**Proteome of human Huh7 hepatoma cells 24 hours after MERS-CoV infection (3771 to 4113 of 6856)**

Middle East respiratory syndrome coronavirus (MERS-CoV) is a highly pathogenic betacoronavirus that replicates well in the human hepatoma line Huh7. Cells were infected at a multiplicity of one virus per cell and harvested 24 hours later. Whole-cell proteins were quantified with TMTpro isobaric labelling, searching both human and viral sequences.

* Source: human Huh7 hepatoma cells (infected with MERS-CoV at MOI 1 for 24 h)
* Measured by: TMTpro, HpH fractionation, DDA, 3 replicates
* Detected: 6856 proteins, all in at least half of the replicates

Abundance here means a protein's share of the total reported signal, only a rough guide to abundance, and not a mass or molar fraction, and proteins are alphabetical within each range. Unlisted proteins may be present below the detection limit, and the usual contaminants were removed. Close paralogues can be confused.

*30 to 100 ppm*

| Gene name | Name | Matched species |
| --- | --- | --- |
| A1BG | Alpha-1B-glycoprotein | Homo sapiens |
| AAK1 | AP2-associated protein kinase 1 | Homo sapiens |
| AAR2 | Protein AAR2 homolog | Homo sapiens |
| ABHD14B | Putative protein-lysine deacylase ABHD14B | Homo sapiens |
| ABHD3 | Phospholipase ABHD3 | Homo sapiens |
| ABRAXAS2 | BRISC complex subunit Abraxas 2 | Homo sapiens |
| ACAD8 | Isobutyryl-CoA dehydrogenase, mitochondrial | Homo sapiens |
| ACSM3 | Acyl-coenzyme A synthetase ACSM3, mitochondrial | Homo sapiens |
| ACTR8 | Actin-related protein 8 | Homo sapiens |
| ADGRE5 | Adhesion G protein-coupled receptor E5 | Homo sapiens |
| ALG8 | Dolichyl pyrophosphate Glc1Man9GlcNAc2 alpha-1,3-glucosyltransferase | Homo sapiens |
| AMDHD1 | Probable imidazolonepropionase | Homo sapiens |
| AMFR | E3 ubiquitin-protein ligase AMFR | Homo sapiens |
| ANK2 | Ankyrin-2 | Homo sapiens |
| ANKS1A | Ankyrin repeat and SAM domain-containing protein 1A | Homo sapiens |
| ANXA13 | Annexin A13 | Homo sapiens |
| APOO | MICOS complex subunit MIC26 | Homo sapiens |
| APP | Amyloid-beta precursor protein | Homo sapiens |
| ARAP1 | Arf-GAP with Rho-GAP domain, ANK repeat and PH domain-containing protein 1 | Homo sapiens |
| ARF5 | ADP-ribosylation factor 5 | Homo sapiens |
| ARHGAP29 | Rho GTPase-activating protein 29 | Homo sapiens |
| ARHGEF7 | Rho guanine nucleotide exchange factor 7 | Homo sapiens |
| ARID4A | AT-rich interactive domain-containing protein 4A | Homo sapiens |
| ARL3 | ADP-ribosylation factor-like protein 3 | Homo sapiens |
| ARL6IP5 | PRA1 family protein 3 | Homo sapiens |
| ASAP3 | Arf-GAP with SH3 domain, ANK repeat and PH domain-containing protein 3 | Homo sapiens |
| ATP11A | Phospholipid-transporting ATPase IH | Homo sapiens |
| B4GALT7 | Beta-1,4-galactosyltransferase 7 | Homo sapiens |
| BCL2L1 | Bcl-2-like protein 1 | Homo sapiens |
| BET1 | BET1 homolog | Homo sapiens |
| BOLA3 | BolA-like protein 3 | Homo sapiens |
| BRD2 | Bromodomain-containing protein 2 | Homo sapiens |
| BRD8 | Bromodomain-containing protein 8 | Homo sapiens |
| BTRC | F-box/WD repeat-containing protein 1A | Homo sapiens |
| C19orf47 | Uncharacterized protein C19orf47 | Homo sapiens |
| C2orf72 | Uncharacterized protein C2orf72 | Homo sapiens |
| CACFD1 | Calcium channel flower homolog | Homo sapiens |
| CASKIN2 | Caskin-2 | Homo sapiens |
| CBX1 | Chromobox protein homolog 1 | Homo sapiens |
| CBX2 | Chromobox protein homolog 2 | Homo sapiens |
| CCPG1 | Cell cycle progression protein 1 | Homo sapiens |
| CDC42EP1 | Cdc42 effector protein 1 | Homo sapiens |
| CDK11B | Cyclin-dependent kinase 11B | Homo sapiens |
| CDK4 | Cyclin-dependent kinase 4 | Homo sapiens |
| CDKN2AIP | CDKN2A-interacting protein | Homo sapiens |
| CENPB | Major centromere autoantigen B | Homo sapiens |
| CEP43 | Centrosomal protein 43 | Homo sapiens |
| CHST14 | Carbohydrate sulfotransferase 14 | Homo sapiens |
| COPS7B | COP9 signalosome complex subunit 7b | Homo sapiens |
| COQ3 | Ubiquinone biosynthesis O-methyltransferase, mitochondrial | Homo sapiens |
| COQ9 | Ubiquinone biosynthesis protein COQ9, mitochondrial | Homo sapiens |
| CRK | Adapter molecule crk | Homo sapiens |
| CTSH | Pro-cathepsin H | Homo sapiens |
| CTSS | Cathepsin S | Homo sapiens |
| DAB2 | Disabled homolog 2 | Homo sapiens |
| DAPK3 | Death-associated protein kinase 3 | Homo sapiens |
| DAZAP1 | DAZ-associated protein 1 | Homo sapiens |
| DDA1 | DET1- and DDB1-associated protein 1 | Homo sapiens |
| DDAH1 | N(G),N(G)-dimethylarginine dimethylaminohydrolase 1 | Homo sapiens |
| DGUOK | Deoxyguanosine kinase, mitochondrial | Homo sapiens |
| DPAGT1 | UDP-N-acetylglucosamine--dolichyl-phosphate N-acetylglucosaminephosphotransferase | Homo sapiens |
| DYNLRB1 | Dynein light chain roadblock-type 1 | Homo sapiens |
| DYNLT1 | Dynein light chain Tctex-type 1 | Homo sapiens |
| EEF2K | Eukaryotic elongation factor 2 kinase | Homo sapiens |
| EFR3A | Protein EFR3 homolog A | Homo sapiens |
| EIF4ENIF1 | Eukaryotic translation initiation factor 4E transporter | Homo sapiens |
| ELP2 | Elongator complex protein 2 | Homo sapiens |
| EPN1 | Epsin-1 | Homo sapiens |
| ERI1 | 3'-5' exoribonuclease 1 | Homo sapiens |
| ETNK1 | Ethanolamine kinase 1 | Homo sapiens |
| EXOC6 | Exocyst complex component 6 | Homo sapiens |
| EXOC6B | Exocyst complex component 6B | Homo sapiens |
| FAM114A2 | Protein FAM114A2 | Homo sapiens |
| FAM8A1 | Protein FAM8A1 | Homo sapiens |
| FBXO22 | F-box only protein 22 | Homo sapiens |
| FDXR | NADPH:adrenodoxin oxidoreductase, mitochondrial | Homo sapiens |
| FTH1 | Ferritin heavy chain | Homo sapiens |
| GABARAPL2 | Gamma-aminobutyric acid receptor-associated protein-like 2 | Homo sapiens |
| GADD45GIP1 | Large ribosomal subunit protein mL64 | Homo sapiens |
| GET4 | Golgi to ER traffic protein 4 homolog | Homo sapiens |
| GGA2 | ADP-ribosylation factor-binding protein GGA2 | Homo sapiens |
| GLA | Alpha-galactosidase A | Homo sapiens |
| GLUL | Glutamine synthetase | Homo sapiens |
| GMPPB | Mannose-1-phosphate guanylyltransferase catalytic subunit beta | Homo sapiens |
| GNAI3 | Guanine nucleotide-binding protein G(i) subunit alpha-3 | Homo sapiens |
| GPCPD1 | Glycerophosphocholine phosphodiesterase GPCPD1 | Homo sapiens |
| GTF2B | Transcription initiation factor IIB | Homo sapiens |
| GTF2H1 | General transcription factor IIH subunit 1 | Homo sapiens |
| HAL | Histidine ammonia-lyase | Homo sapiens |
| HEATR5B | HEAT repeat-containing protein 5B | Homo sapiens |
| HSPA1L | Heat shock 70 kDa protein 1-like | Homo sapiens |
| IKBKG | NF-kappa-B essential modulator | Homo sapiens |
| INPP1 | Inositol polyphosphate 1-phosphatase | Homo sapiens |
| INSR | Insulin receptor | Homo sapiens |
| INTS14 | Integrator complex subunit 14 | Homo sapiens |
| IRAG2 | Inositol 1,4,5-triphosphate receptor associated 2 | Homo sapiens |
| JMJD6 | Bifunctional arginine demethylase and lysyl-hydroxylase JMJD6 | Homo sapiens |
| KANK1 | KN motif and ankyrin repeat domain-containing protein 1 | Homo sapiens |
| KIF1B | Kinesin-like protein KIF1B | Homo sapiens |
| KIF20B | Kinesin-like protein KIF20B | Homo sapiens |
| LETMD1 | LETM1 domain-containing protein 1 | Homo sapiens |
| LGALS2 | Galectin-2 | Homo sapiens |
| LIMD1 | LIM domain-containing protein 1 | Homo sapiens |
| LPCAT1 | Lysophosphatidylcholine acyltransferase 1 | Homo sapiens |
| LRRC57 | Leucine-rich repeat-containing protein 57 | Homo sapiens |
| LRRFIP2 | Leucine-rich repeat flightless-interacting protein 2 | Homo sapiens |
| LRSAM1 | E3 ubiquitin-protein ligase LRSAM1 | Homo sapiens |
| LSM14B | Protein LSM14 homolog B | Homo sapiens |
| MANBAL | Protein MANBAL | Homo sapiens |
| MANEA | Glycoprotein endo-alpha-1,2-mannosidase | Homo sapiens |
| MBOAT7 | Membrane-bound acylglycerophosphatidylinositol O-acyltransferase MBOAT7 | Homo sapiens |
| MED15 | Mediator of RNA polymerase II transcription subunit 15 | Homo sapiens |
| MED27 | Mediator of RNA polymerase II transcription subunit 27 | Homo sapiens |
| METTL15 | 12S rRNA N(4)-cytidine methyltransferase METTL15 | Homo sapiens |
| METTL16 | RNA N(6)-adenosine-methyltransferase METTL16 | Homo sapiens |
| METTL2B | tRNA N(3)-cytidine methyltransferase METTL2B | Homo sapiens |
| MGRN1 | E3 ubiquitin-protein ligase MGRN1 | Homo sapiens |
| MIDEAS | Mitotic deacetylase-associated SANT domain protein | Homo sapiens |
| MLLT1 | Protein ENL | Homo sapiens |
| MPG | DNA-3-methyladenine glycosylase | Homo sapiens |
| MPV17L | Mpv17-like protein | Homo sapiens |
| MRM1 | rRNA methyltransferase 1, mitochondrial | Homo sapiens |
| MRPL49 | Large ribosomal subunit protein mL49 | Homo sapiens |
| MRPL50 | Large ribosomal subunit protein mL50 | Homo sapiens |
| MRPL57 | Large ribosomal subunit protein mL63 | Homo sapiens |
| MSRB2 | Methionine-R-sulfoxide reductase B2, mitochondrial | Homo sapiens |
| MTFP1 | Mitochondrial fission process protein 1 | Homo sapiens |
| MUL1 | Mitochondrial ubiquitin ligase activator of NFKB 1 | Homo sapiens |
| MYL6B | Myosin light chain 6B | Homo sapiens |
| NAGLU | Alpha-N-acetylglucosaminidase | Homo sapiens |
| NDUFA11 | NADH dehydrogenase [ubiquinone] 1 alpha subcomplex subunit 11 | Homo sapiens |
| NDUFB5 | NADH dehydrogenase [ubiquinone] 1 beta subcomplex subunit 5, mitochondrial | Homo sapiens |
| NECAP2 | Adaptin ear-binding coat-associated protein 2 | Homo sapiens |
| NHSL3 | NHS-like protein 3 | Homo sapiens |
| NKTR | NK-tumor recognition protein | Homo sapiens |
| NME3 | Nucleoside diphosphate kinase 3 | Homo sapiens |
| NOMO1 | BOS complex subunit NOMO1 | Homo sapiens |
| NR2F6 | Nuclear receptor subfamily 2 group F member 6 | Homo sapiens |
| NUDT1 | Oxidized purine nucleoside triphosphate hydrolase | Homo sapiens |
| OPA3 | Optic atrophy 3 protein | Homo sapiens |
| ORC1 | Origin recognition complex subunit 1 | Homo sapiens |
| orf8b | ORF8b | Middle East respiratory syndrome-related coronavirus |
| OSBPL11 | Oxysterol-binding protein-related protein 11 | Homo sapiens |
| OSTF1 | Osteoclast-stimulating factor 1 | Homo sapiens |
| PACS1 | Phosphofurin acidic cluster sorting protein 1 | Homo sapiens |
| PARS2 | Probable proline--tRNA ligase, mitochondrial | Homo sapiens |
| PARVA | Alpha-parvin | Homo sapiens |
| PDE4DIP | Myomegalin | Homo sapiens |
| PDZD8 | PDZ domain-containing protein 8 | Homo sapiens |
| PEX12 | Peroxisome assembly protein 12 | Homo sapiens |
| PEX6 | Peroxisomal ATPase PEX6 | Homo sapiens |
| PHF10 | PHD finger protein 10 | Homo sapiens |
| PIP4K2C | Phosphatidylinositol 5-phosphate 4-kinase type-2 gamma | Homo sapiens |
| PM20D2 | Xaa-Arg dipeptidase | Homo sapiens |
| PML | Protein PML | Homo sapiens |
| POLA2 | DNA polymerase alpha subunit B | Homo sapiens |
| POLR1F | DNA-directed RNA polymerase I subunit RPA43 | Homo sapiens |
| POMK | Protein O-mannose kinase | Homo sapiens |
| PPP2CA | Serine/threonine-protein phosphatase 2A catalytic subunit alpha isoform | Homo sapiens |
| PREPL | Prolyl endopeptidase-like | Homo sapiens |
| PROSER2 | Proline and serine-rich protein 2 | Homo sapiens |
| PRPF39 | Pre-mRNA-processing factor 39 | Homo sapiens |
| PSMD10 | 26S proteasome non-ATPase regulatory subunit 10 | Homo sapiens |
| PTAR1 | Protein prenyltransferase alpha subunit repeat-containing protein 1 | Homo sapiens |
| PTPRK | Receptor-type tyrosine-protein phosphatase kappa | Homo sapiens |
| PXMP4 | Peroxisomal membrane protein 4 | Homo sapiens |
| RAB24 | Ras-related protein Rab-24 | Homo sapiens |
| RAB27A | Ras-related protein Rab-27A | Homo sapiens |
| RAB29 | Ras-related protein Rab-7L1 | Homo sapiens |
| RAB3A | Ras-related protein Rab-3A | Homo sapiens |
| RAB3D | Ras-related protein Rab-3D | Homo sapiens |
| RABL6 | Rab-like protein 6 | Homo sapiens |
| RAD23A | UV excision repair protein RAD23 homolog A | Homo sapiens |
| RALBP1 | RalA-binding protein 1 | Homo sapiens |
| RAP1A | Ras-related protein Rap-1A | Homo sapiens |
| RAP2B | Ras-related protein Rap-2b | Homo sapiens |
| RBIS | Ribosomal biogenesis factor | Homo sapiens |
| RBM45 | RNA-binding protein 45 | Homo sapiens |
| RBM5 | RNA-binding protein 5 | Homo sapiens |
| RBPMS | RNA-binding protein with multiple splicing | Homo sapiens |
| RCC1L | RCC1-like G exchanging factor-like protein | Homo sapiens |
| REPIN1 | DNA-binding protein REPIN1 | Homo sapiens |
| RETREG3 | Reticulophagy regulator 3 | Homo sapiens |
| RFX1 | MHC class II regulatory factor RFX1 | Homo sapiens |
| RHOA | Transforming protein RhoA | Homo sapiens |
| RHOT1 | Mitochondrial Rho GTPase 1 | Homo sapiens |
| RPA3 | Replication protein A 14 kDa subunit | Homo sapiens |
| RPP30 | Ribonuclease P protein subunit p30 | Homo sapiens |
| RPTOR | Regulatory-associated protein of mTOR | Homo sapiens |
| RPUSD3 | Mitochondrial mRNA pseudouridine synthase RPUSD3 | Homo sapiens |
| RRAS | Ras-related protein R-Ras | Homo sapiens |
| SAR1B | Small COPII coat GTPase SAR1B | Homo sapiens |
| SC5D | Lathosterol oxidase | Homo sapiens |
| SCAMP2 | Secretory carrier-associated membrane protein 2 | Homo sapiens |
| SDC1 | Syndecan-1 | Homo sapiens |
| SDC4 | Syndecan-4 | Homo sapiens |
| SDHC | Succinate dehydrogenase cytochrome b560 subunit, mitochondrial | Homo sapiens |
| SELENOF | Selenoprotein F | Homo sapiens |
| SERPING1 | Plasma protease C1 inhibitor | Homo sapiens |
| SFXN4 | Sideroflexin-4 | Homo sapiens |
| SFXN5 | Sideroflexin-5 | Homo sapiens |
| SHROOM2 | Protein Shroom2 | Homo sapiens |
| SIGMAR1 | Sigma non-opioid intracellular receptor 1 | Homo sapiens |
| SIPA1L1 | Signal-induced proliferation-associated 1-like protein 1 | Homo sapiens |
| SLC17A5 | Sialin | Homo sapiens |
| SLC25A44 | Solute carrier family 25 member 44 | Homo sapiens |
| SLC25A46 | Mitochondrial outer membrane protein SLC25A46 | Homo sapiens |
| SLC44A1 | Choline transporter-like protein 1 | Homo sapiens |
| SLC6A11 | Sodium- and chloride-dependent GABA transporter 3 | Homo sapiens |
| SMYD2 | N-lysine methyltransferase SMYD2 | Homo sapiens |
| SOAT2 | Sterol O-acyltransferase 2 | Homo sapiens |
| SOX9 | Transcription factor SOX-9 | Homo sapiens |
| SPECC1 | Cytospin-B | Homo sapiens |
| SRGAP2 | SLIT-ROBO Rho GTPase-activating protein 2 | Homo sapiens |
| STAM | Signal transducing adapter molecule 1 | Homo sapiens |
| STAM2 | Signal transducing adapter molecule 2 | Homo sapiens |
| TAB1 | TGF-beta-activated kinase 1 and MAP3K7-binding protein 1 | Homo sapiens |
| TACC3 | Transforming acidic coiled-coil-containing protein 3 | Homo sapiens |
| TBC1D10A | TBC1 domain family member 10A | Homo sapiens |
| TBC1D9B | TBC1 domain family member 9B | Homo sapiens |
| TCF7L2 | Transcription factor 7-like 2 | Homo sapiens |
| TDP2 | Tyrosyl-DNA phosphodiesterase 2 | Homo sapiens |
| TEFM | Transcription elongation factor, mitochondrial | Homo sapiens |
| TIMM10 | Mitochondrial import inner membrane translocase subunit Tim10 | Homo sapiens |
| TIMM23B | Mitochondrial import inner membrane translocase subunit Tim23B | Homo sapiens |
| TMED3 | Transmembrane emp24 domain-containing protein 3 | Homo sapiens |
| TMEM131 | Transmembrane protein 131 | Homo sapiens |
| TMEM181 | Transmembrane protein 181 | Homo sapiens |
| TMEM192 | Transmembrane protein 192 | Homo sapiens |
| TMEM205 | Transmembrane protein 205 | Homo sapiens |
| TMEM223 | Transmembrane protein 223 | Homo sapiens |
| TMEM41B | Transmembrane protein 41B | Homo sapiens |
| TP53I3 | Quinone oxidoreductase PIG3 | Homo sapiens |
| TRABD | TraB domain-containing protein | Homo sapiens |
| TRAF4 | TNF receptor-associated factor 4 | Homo sapiens |
| TSPAN6 | Tetraspanin-6 | Homo sapiens |
| TTC28 | Tetratricopeptide repeat protein 28 | Homo sapiens |
| TXNL4A | Thioredoxin-like protein 4A | Homo sapiens |
| UBE2D2 | Ubiquitin-conjugating enzyme E2 D2 | Homo sapiens |
| UBE2E1 | Ubiquitin-conjugating enzyme E2 E1 | Homo sapiens |
| UBQLN4 | Ubiquilin-4 | Homo sapiens |
| UBR1 | E3 ubiquitin-protein ligase UBR1 | Homo sapiens |
| UPF3B | Regulator of nonsense transcripts 3B | Homo sapiens |
| USP13 | Ubiquitin carboxyl-terminal hydrolase 13 | Homo sapiens |
| USP34 | Ubiquitin carboxyl-terminal hydrolase 34 | Homo sapiens |
| VIPAS39 | Spermatogenesis-defective protein 39 homolog | Homo sapiens |
| VMA12 | Vacuolar ATPase assembly protein VMA12 | Homo sapiens |
| VPS28 | Vacuolar protein sorting-associated protein 28 homolog | Homo sapiens |
| VPS50 | Syndetin | Homo sapiens |
| VRK2 | Serine/threonine-protein kinase VRK2 | Homo sapiens |
| WASF2 | Actin-binding protein WASF2 | Homo sapiens |
| WDFY1 | WD repeat and FYVE domain-containing protein 1 | Homo sapiens |
| WDR6 | tRNA (34-2'-O)-methyltransferase regulator WDR6 | Homo sapiens |
| XYLB | Xylulose kinase | Homo sapiens |
| ZDHHC17 | Palmitoyltransferase ZDHHC17 | Homo sapiens |
| ZDHHC3 | Palmitoyltransferase ZDHHC3 | Homo sapiens |
| ZNF22 | Zinc finger protein 22 | Homo sapiens |
| ZNF277 | Zinc finger protein 277 | Homo sapiens |
| ZNF592 | Zinc finger protein 592 | Homo sapiens |
| ZPR1 | Zinc finger protein ZPR1 | Homo sapiens |

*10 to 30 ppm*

| Gene | Description |
| --- | --- |
| ABHD15 | Protein ABHD15 |
| ALAD | Delta-aminolevulinic acid dehydratase |
| ALS2 | Alsin |
| ANAPC2 | Anaphase-promoting complex subunit 2 |
| ARHGEF16 | Rho guanine nucleotide exchange factor 16 |
| ARID4B | AT-rich interactive domain-containing protein 4B |
| ATE1 | Arginyl-tRNA--protein transferase 1 |
| AURKA | Aurora kinase A |
| BNIP3 | BCL2/adenovirus E1B 19 kDa protein-interacting protein 3 |
| BRPF1 | Peregrin |
| C1D | Nuclear nucleic acid-binding protein C1D |
| CCDC167 | Coiled-coil domain-containing protein 167 |
| CFAP298 | Cilia- and flagella-associated protein 298 |
| CFDP1 | Craniofacial development protein 1 |
| CMIP | C-Maf-inducing protein |
| CNOT7 | CCR4-NOT transcription complex subunit 7 |
| COMMD3 | COMM domain-containing protein 3 |
| CSRP1 | Cysteine and glycine-rich protein 1 |
| CTBS | Di-N-acetylchitobiase |
| CUL7 | Cullin-7 |
| CWF19L2 | CWF19-like protein 2 |
| DCUN1D1 | DCN1-like protein 1 |
| DDX19B | ATP-dependent RNA helicase DDX19B |
| DENR | Density-regulated protein |
| DHRS1 | Dehydrogenase/reductase SDR family member 1 |
| EEPD1 | Endonuclease/exonuclease/phosphatase family domain-containing protein 1 |
| ERBB3 | Receptor tyrosine-protein kinase erbB-3 |
| FAM20B | Glycosaminoglycan xylosylkinase |
| FLYWCH2 | FLYWCH family member 2 |
| FTSJ1 | tRNA (cytidine(32)/guanosine(34)-2'-O)-methyltransferase |
| FYTTD1 | UAP56-interacting factor |
| GAS2 | Growth arrest-specific protein 2 |
| GIT2 | ARF GTPase-activating protein GIT2 |
| INTS12 | Integrator complex subunit 12 |
| INTS2 | Integrator complex subunit 2 |
| KTI12 | Protein KTI12 homolog |
| L3MBTL2 | Lethal(3)malignant brain tumor-like protein 2 |
| LIAS | Lipoyl synthase, mitochondrial |
| LMAN2L | VIP36-like protein |
| MICALL1 | MICAL-like protein 1 |
| MRPL43 | Large ribosomal subunit protein mL43 |
| NAPRT | Nicotinate phosphoribosyltransferase |
| NEMP1 | Nuclear envelope integral membrane protein 1 |
| NEPRO | Nucleolus and neural progenitor protein |
| NME6 | Nucleoside diphosphate kinase 6 |
| NRBP1 | Nuclear receptor-binding protein |
| NUDT15 | Nucleotide triphosphate diphosphatase NUDT15 |
| OSGEP | tRNA N6-adenosine threonylcarbamoyltransferase |
| OTUD4 | OTU domain-containing protein 4 |
| P2RX4 | P2X purinoceptor 4 |
| PARL | Presenilin-associated rhomboid-like protein, mitochondrial |
| PDCD4 | Programmed cell death protein 4 |
| PFDN4 | Prefoldin subunit 4 |
| PFN2 | Profilin-2 |
| PHKA2 | Phosphorylase b kinase regulatory subunit alpha, liver isoform |
| PHRF1 | PHD and RING finger domain-containing protein 1 |
| PPP2R5A | Serine/threonine-protein phosphatase 2A 56 kDa regulatory subunit alpha isoform |
| PPP2R5E | Serine/threonine-protein phosphatase 2A 56 kDa regulatory subunit epsilon isoform |
| PPP4C | Serine/threonine-protein phosphatase 4 catalytic subunit |
| PPP4R2 | Serine/threonine-protein phosphatase 4 regulatory subunit 2 |
| PRKRIP1 | PRKR-interacting protein 1 |
| PXN | Paxillin |
| RABEPK | Rab9 effector protein with kelch motifs |
| RAI1 | Retinoic acid-induced protein 1 |
| RPS6KB2 | Ribosomal protein S6 kinase beta-2 |
| S100A6 | Protein S100-A6 |
| SENP1 | Sentrin-specific protease 1 |
| SETD3 | Actin-histidine N-methyltransferase |
| SGF29 | SAGA-associated factor 29 |
| SLC30A7 | Zinc transporter 7 |
| STX16 | Syntaxin-16 |
| TBC1D10B | TBC1 domain family member 10B |
| TENT4B | Terminal nucleotidyltransferase 4B |
| TFE3 | Transcription factor E3 |
| TMEM263 | Transmembrane protein 263 |
| TPRN | Taperin |
| TSR2 | Pre-rRNA-processing protein TSR2 homolog |
| TUBA1C | Tubulin alpha-1C chain |
| UBN1 | Ubinuclein-1 |
| WBP2 | WW domain-binding protein 2 |
| ZBTB10 | Zinc finger and BTB domain-containing protein 10 |
| ZC2HC1A | Zinc finger C2HC domain-containing protein 1A |
| ZMYND11 | Zinc finger MYND domain-containing protein 11 |